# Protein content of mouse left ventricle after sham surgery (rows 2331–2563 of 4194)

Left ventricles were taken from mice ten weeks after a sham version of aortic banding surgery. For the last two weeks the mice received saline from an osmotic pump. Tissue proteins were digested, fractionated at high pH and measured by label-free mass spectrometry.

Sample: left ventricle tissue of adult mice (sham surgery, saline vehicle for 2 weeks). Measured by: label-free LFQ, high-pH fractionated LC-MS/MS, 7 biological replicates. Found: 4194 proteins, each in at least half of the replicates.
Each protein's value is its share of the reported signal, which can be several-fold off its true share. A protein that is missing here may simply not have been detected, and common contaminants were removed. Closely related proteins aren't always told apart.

| Rank | Symbol | Name | Abundance (ppm) | Found in |
| --- | --- | --- | --- | --- |
| 2331 | Ppp1cc | Serine/threonine-protein phosphatase PP1-gamma catalytic subunit | 11 | 7/7 |
| 2332 | Entpd1 | Ectonucleoside triphosphate diphosphohydrolase 1 | 11 | 7/7 |
| 2333 | Copz1 | Coatomer subunit zeta-1 | 11 | 7/7 |
| 2334 | Naa50 | N-alpha-acetyltransferase 50 | 11 | 7/7 |
| 2335 | Smc3 | Structural maintenance of chromosomes protein 3 | 11 | 7/7 |
| 2336 | Sub1 | Activated RNA polymerase II transcriptional coactivator p15 | 11 | 7/7 |
| 2337 | Banf1 | Barrier-to-autointegration factor | 11 | 7/7 |
| 2338 | Dcaf6 | DDB1- and CUL4-associated factor 6 | 11 | 7/7 |
| 2339 | Slc44a2 | Choline transporter-like protein 2 | 11 | 7/7 |
| 2340 | Hcls1 | Hematopoietic lineage cell-specific protein | 11 | 7/7 |
| 2341 | Ist1 | IST1 homolog | 11 | 7/7 |
| 2342 | Ppp1r13l | RelA-associated inhibitor | 11 | 7/7 |
| 2343 | Agps | Alkyldihydroxyacetonephosphate synthase, peroxisomal | 11 | 7/7 |
| 2344 | Mrps12 | Small ribosomal subunit protein uS12m | 11 | 7/7 |
| 2345 | Fam98b | Protein FAM98B | 11 | 7/7 |
| 2346 | Hnrnph2 | Heterogeneous nuclear ribonucleoprotein H2 | 11 | 7/7 |
| 2347 | Carhsp1 | Calcium-regulated heat stable protein 1 | 11 | 7/7 |
| 2348 | Ppp1r12c | Protein phosphatase 1 regulatory subunit 12C | 11 | 7/7 |
| 2349 | Uqcc5 | Ubiquinol-cytochrome c reductase complex assembly factor 5 | 11 | 7/7 |
| 2350 | Nek7 | Serine/threonine-protein kinase Nek7 | 11 | 7/7 |
| 2351 | Prpf6 | Pre-mRNA-processing factor 6 | 11 | 7/7 |
| 2352 | Syk | Tyrosine-protein kinase SYK | 11 | 7/7 |
| 2353 | Pepd | Xaa-Pro dipeptidase | 11 | 7/7 |
| 2354 | Cotl1 | Coactosin-like protein | 11 | 7/7 |
| 2355 | Pelo | Protein pelota homolog | 11 | 7/7 |
| 2356 | Ppp2r3d | Serine/threonine-protein phosphatase 2A regulatory subunit B'' subunit delta | 11 | 4/7 |
| 2357 | Acbd3 | Golgi resident protein GCP60 | 11 | 7/7 |
| 2358 | Rbbp4 | Histone-binding protein RBBP4 | 11 | 7/7 |
| 2359 | Plek | Pleckstrin | 11 | 7/7 |
| 2360 | Birc6 | Dual E2 ubiquitin-conjugating enzyme/E3 ubiquitin-protein ligase BIRC6 | 11 | 7/7 |
| 2361 | Tmem11 | Transmembrane protein 11, mitochondrial | 11 | 7/7 |
| 2362 | Mecp2 | Methyl-CpG-binding protein 2 | 11 | 7/7 |
| 2363 | Syap1 | Synapse-associated protein 1 | 11 | 7/7 |
| 2364 | Atxn10 | Ataxin-10 | 11 | 7/7 |
| 2365 | Rigi | Antiviral innate immune response receptor RIG-I | 11 | 7/7 |
| 2366 | Snx12 | Sorting nexin-12 | 11 | 7/7 |
| 2367 | Arl3 | ADP-ribosylation factor-like protein 3 | 11 | 7/7 |
| 2368 | F12 | Coagulation factor XII | 11 | 7/7 |
| 2369 | Ndufaf8 | NADH dehydrogenase [ubiquinone] 1 alpha subcomplex assembly factor 8 | 11 | 7/7 |
| 2370 | Mtmr6 | Phosphatidylinositol-3,5-bisphosphate 3-phosphatase MTMR6 | 11 | 6/7 |
| 2371 | Exoc7 | Exocyst complex component 7 | 11 | 7/7 |
| 2372 | Uap1 | UDP-N-acetylhexosamine pyrophosphorylase | 11 | 7/7 |
| 2373 | Znf22 | Zinc finger protein 22 | 11 | 7/7 |
| 2374 | Dynll1 | Dynein light chain 1, cytoplasmic | 11 | 7/7 |
| 2375 | Fmo2 | Dimethylaniline monooxygenase [N-oxide-forming] 2 | 11 | 7/7 |
| 2376 | Sirt4 | NAD-dependent protein lipoamidase sirtuin-4, mitochondrial | 11 | 7/7 |
| 2377 | Eri3 | ERI1 exoribonuclease 3 | 11 | 7/7 |
| 2378 | Anp32e | Acidic leucine-rich nuclear phosphoprotein 32 family member E | 10 | 7/7 |
| 2379 | Rnase4 | Ribonuclease 4 | 10 | 7/7 |
| 2380 | P01631 | Ig kappa chain V-II region 26-10 | 10 | 7/7 |
| 2381 | Thrap3 | Thyroid hormone receptor-associated protein 3 | 10 | 7/7 |
| 2382 | Prpsap1 | Phosphoribosyl pyrophosphate synthase-associated protein 1 | 10 | 7/7 |
| 2383 | Sdcbp | Syntenin-1 | 10 | 7/7 |
| 2384 | Gstt1 | Glutathione S-transferase theta-1 | 10 | 7/7 |
| 2385 | Atp6v1h | V-type proton ATPase subunit H | 10 | 7/7 |
| 2386 | Ppp6r3 | Serine/threonine-protein phosphatase 6 regulatory subunit 3 | 10 | 7/7 |
| 2387 | Cpq | Carboxypeptidase Q | 10 | 7/7 |
| 2388 | Dek | Protein DEK | 10 | 7/7 |
| 2389 | Exoc8 | Exocyst complex component 8 | 10 | 7/7 |
| 2390 | Sqstm1 | Sequestosome-1 | 10 | 7/7 |
| 2391 | Spag7 | Sperm-associated antigen 7 | 10 | 7/7 |
| 2392 | Usp10 | Ubiquitin carboxyl-terminal hydrolase 10 | 10 | 7/7 |
| 2393 | Gipc1 | PDZ domain-containing protein GIPC1 | 10 | 7/7 |
| 2394 | Pkig | cAMP-dependent protein kinase inhibitor gamma | 10 | 7/7 |
| 2395 | Mfge8 | Lactadherin | 10 | 7/7 |
| 2396 | Hax1 | HCLS1-associated protein X-1 | 10 | 7/7 |
| 2397 | Actr10 | Actin-related protein 10 | 10 | 7/7 |
| 2398 | Chchd1 | Small ribosomal subunit protein mS37 | 10 | 7/7 |
| 2399 | Snrpg | Small nuclear ribonucleoprotein G | 10 | 6/7 |
| 2400 | Pdxdc1 | Pyridoxal-dependent decarboxylase domain-containing protein 1 | 10 | 7/7 |
| 2401 | Synj2bp | Synaptojanin-2-binding protein | 10 | 7/7 |
| 2402 | Akt1s1 | Proline-rich AKT1 substrate 1 | 10 | 7/7 |
| 2403 | Hnrnpll | Heterogeneous nuclear ribonucleoprotein L-like | 10 | 7/7 |
| 2404 | Cobl | Protein cordon-bleu | 10 | 6/7 |
| 2405 | Ccdc124 | Coiled-coil domain-containing protein 124 | 10 | 7/7 |
| 2406 | Cd47 | Leukocyte surface antigen CD47 | 10 | 7/7 |
| 2407 | Vps45 | Vacuolar protein sorting-associated protein 45 | 10 | 7/7 |
| 2408 | Hmgn5 | High mobility group nucleosome-binding domain-containing protein 5 | 10 | 7/7 |
| 2409 | Brox | BRO1 domain-containing protein BROX | 10 | 7/7 |
| 2410 | Snu13 | NHP2-like protein 1 | 10 | 7/7 |
| 2411 | Swap70 | Switch-associated protein 70 | 10 | 7/7 |
| 2412 | Cstf2 | Cleavage stimulation factor subunit 2 | 10 | 7/7 |
| 2413 | Stx8 | Syntaxin-8 | 10 | 6/7 |
| 2414 | Usp7 | Ubiquitin carboxyl-terminal hydrolase 7 | 10 | 7/7 |
| 2415 | Mtus2 | Microtubule-associated tumor suppressor candidate 2 homolog | 10 | 7/7 |
| 2416 | Brcc3 | Lys-63-specific deubiquitinase BRCC36 | 10 | 7/7 |
| 2417 | Pgm3 | Phosphoacetylglucosamine mutase | 10 | 7/7 |
| 2418 | Pecr | Peroxisomal trans-2-enoyl-CoA reductase | 10 | 7/7 |
| 2419 | Ttc1 | Tetratricopeptide repeat protein 1 | 10 | 7/7 |
| 2420 | Trappc6b | Trafficking protein particle complex subunit 6B | 10 | 7/7 |
| 2421 | Brk1 | Protein BRICK1 | 10 | 7/7 |
| 2422 | Ces1f/Ces1e | Carboxylesterase 1F | 10 | 5/7 |
| 2423 | Myl4 | Myosin light chain 4 | 10 | 5/7 |
| 2424 | Fcho2 | F-BAR domain only protein 2 | 10 | 7/7 |
| 2425 | Arfgap1 | ADP-ribosylation factor GTPase-activating protein 1 | 10 | 7/7 |
| 2426 | Twf1 | Twinfilin-1 | 10 | 7/7 |
| 2427 | Abcf3 | ATP-binding cassette sub-family F member 3 | 10 | 7/7 |
| 2428 | Csnk1a1 | Casein kinase I isoform alpha | 10 | 7/7 |
| 2429 | Yap1 | Transcriptional coactivator YAP1 | 10 | 7/7 |
| 2430 | Ablim1 | Actin-binding LIM protein 1 | 10 | 7/7 |
| 2431 | Scamp1 | Secretory carrier-associated membrane protein 1 | 10 | 7/7 |
| 2432 | Rfk | Riboflavin kinase | 10 | 7/7 |
| 2433 | Uchl5 | Ubiquitin carboxyl-terminal hydrolase isozyme L5 | 10 | 7/7 |
| 2434 | Hbs1l | HBS1-like protein | 10 | 7/7 |
| 2435 | Dpy30 | Protein dpy-30 homolog | 10 | 7/7 |
| 2436 | Apex1 | DNA repair nuclease/redox regulator APEX1 | 10 | 7/7 |
| 2437 | L3hypdh | Trans-L-3-hydroxyproline dehydratase | 10 | 7/7 |
| 2438 | Smc1a | Structural maintenance of chromosomes protein 1A | 10 | 7/7 |
| 2439 | Nup93 | Nuclear pore complex protein Nup93 | 9.9 | 7/7 |
| 2440 | Ubqln2 | Ubiquilin-2 | 9.9 | 7/7 |
| 2441 | Smyd2 | N-lysine methyltransferase SMYD2 | 9.9 | 7/7 |
| 2442 | Sf3a1 | Splicing factor 3A subunit 1 | 9.9 | 7/7 |
| 2443 | Ostf1 | Osteoclast-stimulating factor 1 | 9.9 | 7/7 |
| 2444 | Ppp1r11 | E3 ubiquitin-protein ligase PPP1R11 | 9.9 | 7/7 |
| 2445 | Elac2 | Zinc phosphodiesterase ELAC protein 2 | 9.9 | 7/7 |
| 2446 | Eloa | Elongin-A | 9.9 | 5/7 |
| 2447 | Sco2 | Protein SCO2 homolog, mitochondrial | 9.9 | 7/7 |
| 2448 | Sf3b1 | Splicing factor 3B subunit 1 | 9.8 | 7/7 |
| 2449 | Hpcal1 | Hippocalcin-like protein 1 | 9.8 | 6/7 |
| 2450 | Nudt5 | ADP-sugar pyrophosphatase | 9.8 | 7/7 |
| 2451 | Cpt1a | Carnitine O-palmitoyltransferase 1, liver isoform | 9.8 | 7/7 |
| 2452 | Mrpl42 | Large ribosomal subunit protein mL42 | 9.8 | 7/7 |
| 2453 | Pdcl3 | Phosducin-like protein 3 | 9.7 | 7/7 |
| 2454 | Gbp3 | Guanylate-binding protein 3 | 9.7 | 7/7 |
| 2455 | Esam | Endothelial cell-selective adhesion molecule | 9.7 | 7/7 |
| 2456 | Fasn | Fatty acid synthase | 9.7 | 7/7 |
| 2457 | Rhog | Rho-related GTP-binding protein RhoG | 9.7 | 7/7 |
| 2458 | Lmod2 | Leiomodin-2 | 9.7 | 6/7 |
| 2459 | Tbcd | Tubulin-specific chaperone D | 9.7 | 5/7 |
| 2460 | Stau2 | Double-stranded RNA-binding protein Staufen homolog 2 | 9.7 | 7/7 |
| 2461 | Fam234a | Protein FAM234A | 9.7 | 7/7 |
| 2462 | Ngly1 | Peptide-N(4)-(N-acetyl-beta-glucosaminyl)asparagine amidase | 9.6 | 7/7 |
| 2463 | Atp6v1c1 | V-type proton ATPase subunit C 1 | 9.6 | 7/7 |
| 2464 | Fxr2 | RNA-binding protein FXR2 | 9.6 | 7/7 |
| 2465 | Uba6 | Ubiquitin-like modifier-activating enzyme 6 | 9.6 | 7/7 |
| 2466 | Gpld1 | Phosphatidylinositol-glycan-specific phospholipase D | 9.5 | 7/7 |
| 2467 | CEFIP | Cardiac-enriched FHL2-interacting protein | 9.5 | 7/7 |
| 2468 | Eif2s3y | Eukaryotic translation initiation factor 2 subunit 3, Y-linked | 9.5 | 7/7 |
| 2469 | Nudcd3 | NudC domain-containing protein 3 | 9.5 | 7/7 |
| 2470 | Arf1/Arf3 | ADP-ribosylation factor 1 | 9.5 | 7/7 |
| 2471 | Clptm1 | Putative lipid scramblase CLPTM1 | 9.5 | 7/7 |
| 2472 | Usp19 | Ubiquitin carboxyl-terminal hydrolase 19 | 9.5 | 7/7 |
| 2473 | Ccar2 | Cell cycle and apoptosis regulator protein 2 | 9.4 | 7/7 |
| 2474 | Crkl | Crk-like protein | 9.4 | 7/7 |
| 2475 | Galt | Galactose-1-phosphate uridylyltransferase | 9.4 | 7/7 |
| 2476 | Aplp2 | Amyloid beta precursor like protein 2 | 9.4 | 7/7 |
| 2477 | Pkia | cAMP-dependent protein kinase inhibitor alpha | 9.4 | 7/7 |
| 2478 | Babam1 | BRISC and BRCA1-A complex member 1 | 9.4 | 7/7 |
| 2479 | Alkbh7 | Alpha-ketoglutarate-dependent dioxygenase alkB homolog 7, mitochondrial | 9.4 | 7/7 |
| 2480 | Slc2a4 | Solute carrier family 2, facilitated glucose transporter member 4 | 9.4 | 7/7 |
| 2481 | Arpp19 | cAMP-regulated phosphoprotein 19 | 9.3 | 7/7 |
| 2482 | Cmas | N-acylneuraminate cytidylyltransferase | 9.3 | 7/7 |
| 2483 | Mrpl23 | Large ribosomal subunit protein uL23m | 9.3 | 7/7 |
| 2484 | Ppcs | Phosphopantothenate--cysteine ligase | 9.3 | 7/7 |
| 2485 | Twsg1 | Twisted gastrulation protein homolog 1 | 9.2 | 7/7 |
| 2486 | Ttll12 | Tubulin--tyrosine ligase-like protein 12 | 9.2 | 7/7 |
| 2487 | Szrd1 | SUZ RNA-binding domain-containing | 9.2 | 7/7 |
| 2488 | Acly | ATP-citrate synthase | 9.2 | 7/7 |
| 2489 | Ddah1 | N(G),N(G)-dimethylarginine dimethylaminohydrolase 1 | 9.1 | 7/7 |
| 2490 | Cbl | E3 ubiquitin-protein ligase CBL | 9.1 | 5/7 |
| 2491 | Sacs | Sacsin | 9.1 | 7/7 |
| 2492 | Mbl1 | Mannose-binding protein A | 9.1 | 7/7 |
| 2493 | Lsm3 | U6 snRNA-associated Sm-like protein LSm3 | 9.1 | 7/7 |
| 2494 | P06330 | Ig heavy chain V region AC38 205.12 | 9.1 | 7/7 |
| 2495 | Hspa2 | Heat shock-related 70 kDa protein 2 | 9.1 | 7/7 |
| 2496 | Drg1 | Developmentally-regulated GTP-binding protein 1 | 9.1 | 7/7 |
| 2497 | Commd9 | COMM domain-containing protein 9 | 9.1 | 7/7 |
| 2498 | Mtus1 | Microtubule-associated tumor suppressor 1 homolog | 9 | 7/7 |
| 2499 | U2af1/U2af1l4 | Splicing factor U2AF 35 kDa subunit | 9 | 7/7 |
| 2500 | Cd300lg | CMRF35-like molecule 9 | 9 | 7/7 |
| 2501 | Prkaa1 | 5'-AMP-activated protein kinase catalytic subunit alpha-1 | 9 | 7/7 |
| 2502 | Insr | Insulin receptor | 9 | 7/7 |
| 2503 | Nrp1 | Neuropilin-1 | 9 | 7/7 |
| 2504 | Ykt6 | Synaptobrevin homolog YKT6 | 9 | 7/7 |
| 2505 | Dhrs7b | Dehydrogenase/reductase SDR family member 7B | 8.9 | 7/7 |
| 2506 | Daam1 | Disheveled-associated activator of morphogenesis 1 | 8.9 | 7/7 |
| 2507 | Luc7l3 | Luc7-like protein 3 | 8.9 | 7/7 |
| 2508 | Prkab2 | 5'-AMP-activated protein kinase subunit beta-2 | 8.9 | 7/7 |
| 2509 | Dennd4c | DENN domain-containing protein 4C | 8.9 | 7/7 |
| 2510 | Alkbh3 | Alpha-ketoglutarate-dependent dioxygenase alkB homolog 3 | 8.9 | 7/7 |
| 2511 | Plaat3 | Phospholipase A and acyltransferase 3 | 8.9 | 6/7 |
| 2512 | Armt1 | Damage-control phosphatase ARMT1 | 8.9 | 7/7 |
| 2513 | Creld1 | Protein disulfide isomerase Creld1 | 8.9 | 7/7 |
| 2514 | Tamm41 | Phosphatidate cytidylyltransferase, mitochondrial | 8.8 | 7/7 |
| 2515 | Mkrn2 | E3 ubiquitin-protein ligase makorin-2 | 8.8 | 7/7 |
| 2516 | Q9CRC3 | UPF0235 protein C15orf40 homolog | 8.8 | 7/7 |
| 2517 | Sod3 | Extracellular superoxide dismutase [Cu-Zn] | 8.8 | 7/7 |
| 2518 | Rnaset2b/Rnaset2a | Ribonuclease T2-B | 8.8 | 7/7 |
| 2519 | Coasy | Bifunctional coenzyme A synthase | 8.8 | 7/7 |
| 2520 | Q9CWB7 | Glutaredoxin-like protein C5orf63 homolog | 8.7 | 7/7 |
| 2521 | Scly | Selenocysteine lyase | 8.7 | 7/7 |
| 2522 | Cd81 | CD81 antigen | 8.7 | 7/7 |
| 2523 | Tjp2 | Tight junction protein 2 | 8.7 | 7/7 |
| 2524 | Mtor | Serine/threonine-protein kinase mTOR | 8.7 | 7/7 |
| 2525 | Gtpbp1 | GTP-binding protein 1 | 8.7 | 7/7 |
| 2526 | Nars2 | Asparaginyl-tRNA synthetase | 8.7 | 7/7 |
| 2527 | Mapk9 | Mitogen-activated protein kinase 9 | 8.7 | 7/7 |
| 2528 | Crlf3 | Cytokine receptor-like factor 3 | 8.7 | 7/7 |
| 2529 | Fermt3 | Fermitin family homolog 3 | 8.7 | 7/7 |
| 2530 | Niban2 | Protein Niban 2 | 8.7 | 7/7 |
| 2531 | Rnf123 | E3 ubiquitin-protein ligase RNF123 | 8.7 | 7/7 |
| 2532 | Nes | Nestin | 8.6 | 7/7 |
| 2533 | Ttc7b | Tetratricopeptide repeat protein 7B | 8.6 | 7/7 |
| 2534 | Dab2 | Disabled homolog 2 | 8.6 | 7/7 |
| 2535 | Lgmn | Legumain | 8.6 | 7/7 |
| 2536 | Mrps11 | Small ribosomal subunit protein uS11m | 8.6 | 7/7 |
| 2537 | Gosr2 | Golgi SNAP receptor complex member 2 | 8.6 | 7/7 |
| 2538 | Tax1bp3 | Tax1-binding protein 3 | 8.6 | 7/7 |
| 2539 | Fbln5 | Fibulin-5 | 8.5 | 7/7 |
| 2540 | Q8WUR0 | Protein C19orf12 homolog | 8.5 | 7/7 |
| 2541 | Pon3 | Serum paraoxonase/lactonase 3 | 8.5 | 7/7 |
| 2542 | Aars2 | Alanine--tRNA ligase, mitochondrial | 8.4 | 7/7 |
| 2543 | C8g | Complement component C8 gamma chain | 8.4 | 7/7 |
| 2544 | Ifitm3 | Interferon-induced transmembrane protein 3 | 8.4 | 7/7 |
| 2545 | Icam2 | Intercellular adhesion molecule 2 | 8.4 | 7/7 |
| 2546 | Gnaq | Guanine nucleotide-binding protein G(q) subunit alpha | 8.4 | 7/7 |
| 2547 | Pgrmc2 | Membrane-associated progesterone receptor component 2 | 8.4 | 7/7 |
| 2548 | Coro6 | Coronin-6 | 8.4 | 7/7 |
| 2549 | Mark2 | Serine/threonine-protein kinase MARK2 | 8.4 | 7/7 |
| 2550 | Hsd17b12 | Very-long-chain 3-oxoacyl-CoA reductase | 8.3 | 7/7 |
| 2551 | Washc2 | WASH complex subunit 2 | 8.3 | 7/7 |
| 2552 | Bloc1s1 | Biogenesis of lysosome-related organelles complex 1 subunit 1 | 8.3 | 7/7 |
| 2553 | Xpnpep3 | Xaa-Pro aminopeptidase 3 | 8.3 | 7/7 |
| 2554 | Fdx2 | Ferredoxin-2, mitochondrial | 8.3 | 7/7 |
| 2555 | Rida | 2-iminobutanoate/2-iminopropanoate deaminase | 8.3 | 7/7 |
| 2556 | Alpk2 | Alpha-protein kinase 2 | 8.3 | 7/7 |
| 2557 | Chmp3 | Charged multivesicular body protein 3 | 8.3 | 7/7 |
| 2558 | Acss2 | Acetyl-coenzyme A synthetase, cytoplasmic | 8.3 | 7/7 |
| 2559 | Map3k5 | Mitogen-activated protein kinase kinase kinase 5 | 8.3 | 7/7 |
| 2560 | Tma7 | Translation machinery-associated protein 7 | 8.3 | 7/7 |
| 2561 | Eng | Endoglin | 8.2 | 7/7 |
| 2562 | Apcs | Serum amyloid P-component | 8.2 | 6/7 |
| 2563 | Sdhaf3 | Succinate dehydrogenase assembly factor 3, mitochondrial | 8.2 | 7/7 |